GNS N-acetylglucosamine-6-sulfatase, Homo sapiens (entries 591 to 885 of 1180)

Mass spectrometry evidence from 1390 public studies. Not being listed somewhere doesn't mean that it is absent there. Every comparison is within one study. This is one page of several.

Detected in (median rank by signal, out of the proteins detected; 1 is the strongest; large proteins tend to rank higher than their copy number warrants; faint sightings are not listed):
* induced pluripotent stem cells	#2500 of 7300 (17 studies, middle half 1500 to 3300)
* LM2 cells	#2500 of 7400 (1 study)
* adipose-derived stem cells	#1600 of 3100 (1 study)
* primary hepatocytes	#2100 of 5400 (2 studies, 1800 to 2500)
* HCT116 cells	#2200 of 5600 (30 studies, middle half 1800 to 2400)
* head and neck squamous cell carcinoma tumor	#2800 of 9200 (1 study)
* OCI-AML3 cells	#1900 of 4300 (3 studies, 1200 to 2400)
* esophagus	#1700 of 3400 (3 studies, 990 to 1900)
* Ramos cells	#2400 of 6600 (3 studies, 790 to 3800)
* rectal cancer	#1900 of 4000 (1 study)
* LP-1 cells	#2700 of 8100 (1 study)
* monocyte-derived mature dendritic cells (Homo sapiens with Human alphaherpesvirus 1)	#1800 of 3900 (1 study)
* K029A cells	#2400 of 6600 (1 study)
* colorectal tumor	#2100 of 5100 (4 studies, 1300 to 2300)
* A549-ACE2 cells	#2200 of 5700 (3 studies, 2200 to 2900)
* K562 cells	#2300 of 6200 (19 studies, middle half 1700 to 2900)
* luminal progenitor cells	#2300 of 5800 (1 study)
* H1975 cells	#1600 of 3000 (1 study)
* lung tumor	#2100 of 4700 (5 studies, 1100 to 2300)
* OCI-AML5 cells	#2300 of 5900 (1 study)
* mature monocyte-derived dendritic cells	#1900 of 3800 (1 study)
* meibomian gland carcinoma cells	#1800 of 3800 (1 study)
* NCI-H838 cells	#1700 of 3100 (1 study)
* CHP-212 cells	#1300 of 1900 (1 study)
* Ewing sarcoma xenograft tumors (Homo sapiens with Mus musculus)	#2300 of 5600 (1 study)
* appendix	#1400 of 2000 (1 study)
* Kasumi-1 cells	#2000 of 4500 (3 studies, 1100 to 2100)
* frontal cortex	#2200 of 5300 (2 studies, 1900 to 2500)
* CFPAC-1 cells	#1400 of 2300 (1 study)
* BT-549 cells	#2500 of 7000 (3 studies, 1100 to 4000)
* HaCaT cells	#2800 of 8400 (3 studies, 2000 to 3600)
* motor cortex	#1700 of 3000 (1 study)
* H9 embryonic stem cells	#2100 of 4600 (1 study)
* Merkel cell carcinoma xenograft tumor (Homo sapiens with Mus musculus)	#3200 of 11000 (1 study)
* oral squamous cell carcinoma	#2100 of 4600 (1 study)
* OCI-Ly1 cells	#2800 of 7900 (1 study)
* ME-1 cells	#2400 of 5800 (1 study)
* monocyte-derived mature dendritic cells	#1900 of 3900 (1 study)
* NCI-H1568 cells	#2600 of 7200 (1 study)
* liver spheroids	#2400 of 5900 (1 study)
* MKN45 cells	#1500 of 2400 (1 study)
* mature monocyte-derived dendritic cells (Homo sapiens with human herpesvirus 2)	#1900 of 3800 (1 study)
* tumor	#2500 of 6200 (1 study)
* SCC-25 cells	#1800 of 3300 (1 study)
* SK-N-BE(2) cells (Homo sapiens with Human alphaherpesvirus 3)	#2400 of 5600 (1 study)
* monocyte-derived mature dendritic cells (Homo sapiens with Human alphaherpesvirus 2)	#2000 of 3900 (1 study)
* Patu-T cells	#1700 of 2800 (1 study)
* PLB-985 cells	#2400 of 5900 (1 study)
* A1847 cells	#2100 of 4400 (1 study)
* skin organoid epidermis	#2700 of 7100 (1 study)
* JSQ-3 cells	#1800 of 3300 (1 study)
* Mono-Mac-6 cells	#2500 of 6000 (1 study)
* prostate cancer organoids	#2700 of 7100 (1 study)
* olfactory mucosa	#1900 of 3300 (1 study)
* SCC61 cells	#1800 of 3300 (1 study)
* cancer cell lines	#2700 of 6900 (2 studies, 1400 to 3900)
* EOL-1 cells	#2500 of 5900 (1 study)
* SIG-M5 cells	#2500 of 5800 (1 study)
* colon mucosa	#2100 of 4100 (2 studies)
* ERα-CALUX cells	#2300 of 4700 (1 study)
* HPAF-II cells	#2000 of 3800 (2 studies, 1800 to 2300)
* heart	#2000 of 3500 (2 studies, 1800 to 2100)
* mitral valve	#1800 of 3000 (1 study)
* myocardium	#2600 of 6000 (1 study)
* THP-1 cells (Homo sapiens with Semliki Forest virus)	#2300 of 4900 (1 study)
* CD4+ T cells	#2900 of 7700 (2 studies, 2100 to 3700)
* RC-K8 cells	#3000 of 7800 (1 study)
* tear fluid	#1700 of 2700 (4 studies, 1000 to 2000)
* synovial membrane	#2800 of 7000 (1 study)
* CD4+ CAR-T cells	#2400 of 5100 (1 study)
* MM6 cells	#2600 of 5900 (1 study)
* nasal epithelium ALI culture	#2200 of 4300 (1 study)
* CD34+ bone marrow cells	#2200 of 4100 (1 study)
* hepatocytes	#2400 of 5100 (3 studies, 2400 to 3000)
* cultured breast cell line	#2800 of 6900 (1 study)
* SCC13 cells	#2200 of 4400 (1 study)
* liver	#2400 of 4900 (15 studies, middle half 1900 to 2700)
* Hs 766T cells	#1800 of 2700 (1 study)
* urinary bladder	#2300 of 4600 (1 study)
* A549-ACE2 cells (Homo sapiens with Severe acute respiratory syndrome coronavirus 2)	#2600 of 5700 (3 studies, 2200 to 3000)
* MDA-MB-415 cells	#2200 of 4000 (1 study)
* anterior lens capsule	#2500 of 5500 (1 study)
* D283 Med cells	#3400 of 9600 (1 study)
* JeKo-1 cells	#2600 of 5500 (1 study)
* platelets	#2000 of 3500 (4 studies, 860 to 2800)
* OE33 cells	#2300 of 4600 (2 studies, 2100 to 2500)
* colon	#2400 of 4800 (3 studies, 620 to 2900)
* SW620 cells	#2800 of 6700 (4 studies, 2400 to 3700)
* femoral artery	#2100 of 3600 (1 study)
* RKO cells	#2700 of 5900 (7 studies, 1500 to 3700)
* OE19 cells	#2000 of 3200 (1 study)
* cerebellum	#2200 of 3900 (1 study)
* small airway	#1800 of 2600 (1 study)
* iPS cells	#2200 of 3800 (4 studies, 1800 to 2600)
* NALM-6 cells	#3200 of 8100 (1 study)
* nasal epithelium ALI culture (Homo sapiens with Severe acute respiratory syndrome coronavirus 2)	#2300 of 4300 (1 study)
* epidermis of skin equivalent	#2100 of 3700 (1 study)
* left ventricle	#2500 of 5000 (5 studies, 2400 to 3300)
* high-grade glioma	#2400 of 4600 (1 study)
* neuroblastoma cells	#2200 of 3800 (1 study)
* Burkitt lymphoma tumor	#2500 of 4900 (1 study)
* jejunal mucosa	#2900 of 6400 (1 study)
* nasal mucosa	#2300 of 4000 (1 study)
* GP2d cells	#2800 of 6200 (1 study)
* AsPC-1 cells	#2300 of 4000 (3 studies, 1300 to 2400)
* honeycomb cyst airway	#2200 of 3500 (1 study)
* MDA-MB-468 cells	#3000 of 6700 (3 studies, 2300 to 3200)
* jejunal enterocytes	#2900 of 6200 (1 study)
* trophectoderm-like cells	#3400 of 8600 (1 study)
* iPSC-derived cardiomyocyte differentiation culture	#2400 of 4400 (1 study)
* NBL-S cells	#2300 of 3900 (1 study)
* HEL92.1.7 cells	#2800 of 5800 (1 study)
* MOLT-16 cells	#2100 of 3400 (1 study)
* CD8+ T cells	#2000 of 2900 (1 study)
* HaCaT cells (Homo sapiens with Human alphaherpesvirus 1)	#2800 of 5800 (1 study)
* chronic lymphocytic leukemia cells	#2400 of 4000 (2 studies, 1800 to 3000)
* cerebral cortex	#2900 of 6200 (2 studies, 2700 to 3200)
* teratoma	#2200 of 3400 (1 study)
* SD-1 cells	#2900 of 5700 (1 study)
* pelvis bone marrow	#2800 of 5500 (1 study)
* OV81.2 cells	#3300 of 7200 (1 study)
* placental villi (Homo sapiens with Zika virus)	#2200 of 3200 (1 study)
* brainstem	#2400 of 4000 (1 study)
* BT40 cells	#2700 of 4600 (1 study)
* HSB-2 cells	#2300 of 3300 (1 study)
* bone marrow plasma cells	#2800 of 4900 (2 studies, 2500 to 3100)
* SKM-1 cells	#3100 of 6000 (1 study)
* colon goblet cells	#3300 of 6800 (1 study)
* urothelial cells (Homo sapiens with BK polyomavirus)	#3500 of 7500 (1 study)
* HPAC cells	#3200 of 6100 (1 study)
* urothelial cells	#3500 of 7500 (1 study)
* interventricular septum	#3000 of 5400 (1 study)
* NLF cells	#2400 of 3600 (1 study)
* LM3 cells	#3000 of 5300 (1 study)
* KM12 cells	#2700 of 4300 (1 study)
* A431/CCKBR cells	#2500 of 3500 (1 study)
* A549-ACE2 cells (Homo sapiens with Severe acute respiratory syndrome-related coronavirus)	#3100 of 5700 (1 study)
* LOUCY cells	#2500 of 3600 (1 study)
* prefrontal cortex	#3900 of 8500 (1 study)
* left atrium	#3100 of 5300 (1 study)
* A549 cells (Homo sapiens with Influenza B virus)	#3100 of 5300 (1 study)
* mammary xenograft tumor (Homo sapiens with Mus musculus)	#3900 of 8100 (1 study)
* right atrial appendage	#2700 of 3900 (1 study)
* RS4;11 cells	#3300 of 5800 (1 study)
* MOLT-4 cells	#3400 of 6100 (1 study)
* Panc 10.05 cells	#3300 of 5500 (1 study)
* Capan-2 cells	#3100 of 4900 (1 study)
* hippocampus	#2900 of 4100 (1 study)
* Huh7 xenograft tumor (Homo sapiens with Mus musculus)	#3000 of 4400 (1 study)
* tonsil	#3200 of 5000 (1 study)
* KM12L4a cells	#3400 of 5600 (1 study)
* KG-1a cells	#3500 of 6000 (1 study)
* right atrium	#3300 of 5200 (2 studies, 3200 to 3400)
* KG-1 cells	#3600 of 6000 (1 study)
* skull bone marrow	#3000 of 4300 (1 study)
* 143B cells	#3100 of 4500 (1 study)
* white matter	#3900 of 6900 (1 study)
* KBM-7 cells	#4200 of 7500 (1 study)
* brain	#3500 of 5100 (3 studies, 2500 to 3800)
* TIG-3 cells	#4300 of 6700 (1 study)
* hippocampal graft (Homo sapiens with Mus musculus)	#4800 of 7600 (1 study)
* SW1990 cells	#4900 of 7000 (1 study)

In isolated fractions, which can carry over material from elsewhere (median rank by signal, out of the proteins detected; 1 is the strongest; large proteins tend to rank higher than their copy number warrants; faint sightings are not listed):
* HEK293T cells, lysosomes	#14 of 2700 (1 study)
* K562 cells, lysosomes	#24 of 3700 (1 study)
* A549 cells, late endosomes (Homo sapiens with Influenza A virus)	#57 of 7200 (1 study)
* HCC4018 cells, culture medium	#33 of 1500 (1 study)
* engineered vascular tissue, soluble extract	#86 of 8100 (1 study)
* IMR-90 cells, lysosomes	#56 of 1300 (1 study)
* LS1034 cells, culture medium	#170 of 5700 (1 study)
* A549 cells, culture medium	#140 of 2900 (2 studies, 120 to 150)
* circulating angiogenic cells, culture medium	#120 of 1100 (1 study)
* Caco-2 cells, culture medium	#160 of 2100 (2 studies, 120 to 200)
* KM12L4a cells, culture medium	#190 of 2700 (1 study)
* pancreatic ductal adenocarcinoma cells, secretome	#200 of 3100 (1 study)
* K562 cells, lysosomal insoluble fraction	#230 of 3600 (1 study)
* MHCC97L cells, culture medium	#130 of 1100 (1 study)
* A549 cells, early endosomes (Homo sapiens with Influenza A virus)	#360 of 7400 (1 study)
* PANC-1 cells, culture medium	#190 of 2000 (2 studies, 23 to 360)
* RKO cells, culture medium	#200 of 2200 (1 study)
* MDA-MB-231 cells, culture medium	#220 of 2700 (3 studies, 140 to 580)
* AsPC-1 cells, culture medium	#160 of 1300 (1 study)
* metastatic melanoma tissue, extracellular vesicles	#360 of 6000 (1 study)
* LoVo cells, culture medium	#240 of 2100 (1 study)
* aqueous humor, depleted of abundant proteins	#120 of 530 (1 study)
* adipose-derived mesenchymal stromal cells, culture medium	#350 of 3700 (2 studies, 120 to 580)
* BxPC-3 cells, culture medium	#310 of 2600 (1 study)
* breast cancer cell lines, culture medium	#230 of 1500 (1 study)
* RPE1 cells, DNA-protein cross-links	#300 of 2200 (1 study)
* nasal epithelial cells, mucus	#400 of 4000 (1 study)
* MCF-7 cells, culture medium	#150 of 580 (1 study)
* MIA PaCa-2 cells, culture medium	#320 of 2500 (3 studies, 42 to 550)
* 1411H cells, culture medium	#200 of 990 (1 study)
* endometrial stromal cells, culture medium	#160 of 620 (1 study)
* adipocytes, mitochondria	#300 of 2000 (1 study)
* colorectal cancer cell lines, culture medium	#450 of 4100 (1 study)
* foreskin fibroblasts, cytoplasm	#550 of 5900 (1 study)
* NB-EBC1 cells, plasma membrane	#520 of 5000 (1 study)
* pancreatic stellate cells, culture medium	#250 of 1100 (1 study)
* NBL-S cells, plasma membrane	#520 of 4800 (1 study)
* HT-29 cells, culture medium	#370 of 2200 (1 study)
* ARPE-19 cells, early endosomes	#400 of 2600 (1 study)
* HT-29 cells, extracellular vesicles	#390 of 2300 (1 study)
* SH-SY5Y cells, plasma membrane	#550 of 4600 (1 study)
* bronchial epithelial cells, mucus	#510 of 4000 (1 study)
* OMM2.5 cells, extracellular vesicles	#320 of 1600 (1 study)
* HaCaT cells, culture medium	#270 of 1100 (1 study)
* U2OS cells, mitochondrial membranes	#500 of 3600 (1 study)
* 3D bone model, culture medium	#410 of 2300 (1 study)
* T47D cells, mitochondria	#390 of 2100 (1 study)
* NGP cells, plasma membrane	#650 of 5500 (1 study)
* fibroblasts, organelles (Homo sapiens with Murine respirovirus)	#720 of 6700 (1 study)
* HCT116 cells, membranes	#560 of 3800 (1 study)
* pancreatic cancer stem cells, culture medium	#340 of 1400 (1 study)
* WI-26 fibroblasts, culture medium	#410 of 2000 (1 study)
* JEG-3 cells, extracellular vesicles (Homo sapiens with Zika virus)	#370 of 1600 (1 study)
* fibroblasts, organelles	#750 of 6700 (1 study)
* COLO 205 cells, culture medium	#440 of 2200 (1 study)
* HNSCC cell lines, culture medium	#510 of 3000 (1 study)
* urine, extracellular vesicles	#490 of 2800 (2 studies, 220 to 750)
* K562 cells, mitochondria insoluble fraction	#490 of 2700 (1 study)
* ASC52telo cells, extracellular vesicles	#580 of 3700 (1 study)
* mesenchymal stromal cells, extracellular vesicles	#450 of 2200 (1 study)
* Huh7 cells, culture medium	#360 of 1400 (1 study)
* myotubes, culture medium	#500 of 2500 (1 study)
* HUVEC, culture medium	#580 of 3100 (1 study)
* cancer-associated fibroblasts, culture medium	#670 of 4100 (1 study)
* colorectal cancer organoids, culture medium	#640 of 3700 (1 study)
* SK-N-BE(2)-C cells, plasma membrane	#740 of 4900 (1 study)
* JEG-3 cells, extracellular vesicles	#420 of 1600 (1 study)
* HEK293F cells, microsomes	#630 of 3500 (1 study)
* bone marrow mesenchymal stromal cells, culture medium	#470 of 1900 (1 study)
* LoVo cells, extracellular vesicles	#480 of 2000 (1 study)
* MDA-MB-231 cells, extracellular vesicles	#490 of 1900 (1 study)
* bronchoalveolar lavage fluid, depleted of abundant proteins	#460 of 1700 (1 study)
* HEK293T cells, extracellular vesicles	#580 of 2500 (1 study)
* stem cells from human exfoliated deciduous teeth, culture medium	#540 of 2100 (1 study)
* pancreatic cancer cell lines, culture medium	#760 of 4100 (1 study)
* iPSC-derived astrocytes, extracellular vesicles (Homo sapiens with JC polyomavirus)	#720 of 3600 (1 study)
* MDA-MB-231 cells, mitochondria	#550 of 2100 (1 study)
* SH-SY5Y cells, cell surface	#600 of 2300 (1 study)
* SW480 cells, culture medium	#900 of 5100 (1 study)
* HEK293 cells, mitochondria	#740 of 3400 (5 studies, 100 to 940)
* U2OS cells, mitochondria	#590 of 2100 (1 study)
* retinal pigment epithelium, mitochondria-enriched fraction	#820 of 4100 (1 study)
* dental pulp stem cells, culture medium	#610 of 2300 (1 study)
* HEK293T cells, REEP5-positive ER membrane vesicles	#780 of 3700 (1 study)
* MCF-7 cells, extracellular vesicles	#570 of 2000 (1 study)
* lung cancer cell lines, culture medium	#840 of 4100 (1 study)
* HPDE cells, culture medium	#580 of 2000 (1 study)
* ARPE-19 cells, late endosomes	#640 of 2400 (1 study)
* IMR-90 cells, soluble fraction	#1100 of 7100 (1 study)
* retina, lysis buffer extract	#890 of 4400 (1 study)
* HEK293T cells, mitochondria	#710 of 2800 (1 study)
* glioblastoma cells, culture medium	#660 of 2300 (2 studies, 620 to 700)
* PC-3 cells, membranes	#940 of 4600 (1 study)
* HBEC34-KT cells, culture medium	#1000 of 5000 (1 study)
* iPSC-derived motor neurons, synaptosomes	#830 of 3300 (1 study)
* HAP1 cells, mitochondria	#760 of 2700 (1 study)
* PC-3 cells, extracellular vesicles	#880 of 3600 (1 study)
* amniotic fluid, extracellular vesicles	#970 of 4100 (2 studies, 960 to 990)
* NLF cells, plasma membrane	#1000 of 4300 (1 study)
* glioblastoma cells, mitochondria-associated membranes	#1400 of 7500 (1 study)
* LNCaP cells, extracellular vesicles	#990 of 3800 (1 study)
* myoblasts, membranes	#890 of 3000 (1 study)
* SK-N-AS cells, plasma membrane	#1100 of 4400 (1 study)
* neuroblastoma xenograft, plasma membrane	#1100 of 4400 (1 study)
* hippocampus, lysis buffer extract	#1100 of 4300 (1 study)
* BEAS-2B cells, cytoplasm	#1000 of 3800 (1 study)
* MDA-MB-231 cells, membranes	#1100 of 4300 (1 study)
* HEK293 cells, soluble fraction	#1100 of 4300 (1 study)
* kidney organoids, cellular fraction	#1200 of 4100 (1 study)
* HEK293 cells, nucleoplasm	#1200 of 4000 (1 study)
* IMR-5 cells, plasma membrane	#1300 of 4500 (1 study)
* HEK293F cells, cytoplasm	#1500 of 5700 (1 study)
* engineered vascular tissue, ECM-enriched extract (guanidine)	#1800 of 7800 (1 study)
* Huh7 cells, cytoplasm	#1700 of 5700 (1 study)
* fibroblasts, nucleus	#1900 of 6600 (1 study)
* fibroblasts, nucleus (Homo sapiens with Murine respirovirus)	#2000 of 6600 (1 study)

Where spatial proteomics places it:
* lysosome	U2OS cells, Flp-In 293 cells, MRC-5 cells, fibroblasts, HFFF2 cells, liver, HEK293 cells, SGBS adipocytes, SGBS preadipocytes, iNeurons, CFBE41o- cells, A549 cells

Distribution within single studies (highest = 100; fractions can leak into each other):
* autonomic ganglia cancer cell lines 100, biliary tract cancer cell lines 96, central nervous system cancer cell lines 93, skin cancer cell lines 85, down to thyroid cancer cells 43
* PC-3 cells 100, RERF-LC-KJ cells 55, ABC-1 cells 12
* T47D cells 100, HCC1419 cells 99, MDA-MB-157 cells 62, MCF7 cells 59, down to SUM149PT cells 41
* SUM185PE cells 100, HCC2157 cells 62, MDA-MB-231 cells 54, HCC1937 cells 45, down to BT-549 cells 33
* cortical neurons 100, neural progenitor cells 37, induced pluripotent stem cells 5
* hepatic stellate cells 100, Kupffer cells 95, liver sinusoidal endothelial cells 40, hepatocytes 10
* foreskin fibroblasts 100, embryoid bodies 30, induced pluripotent stem cells 17
* foreskin fibroblasts 100, embryoid bodies 62, embryonic stem cells 34
* foreskin fibroblasts 100, embryoid bodies 46, embryonic stem cells 30
* TOM-1 cells cell surface 100, BV-173 cells cell surface 87, KOPN-8 cells cell surface 40, RS4;11 cells cell surface 34, down to REH cells cell surface 27
* SET-2 cells 100, UT-7 cells 85, THP-1 cells 81, ML-2 cells 81, down to KG-1 cells 17
* SK-MEL-3 cells 100, SH-4 cells 66, G-361 cells 43, SK-MEL-1 cells 36, down to A375 cells 23
* TALL-104 cells 100, TMD5 cells 96, COG-LL-355h cells 88, RPMI-8402 cells 68, down to MOLT-4 cells 28
* TT cells 100, SU.86.86 cells 43, KYSE-270 cells 34, COR-L24 cells 29
* foreskin fibroblasts 100, 2102Ep cells 50, embryonic stem cells 6
* HUVEC 100, iPSC-derived endothelial cells 60, induced pluripotent stem cells 23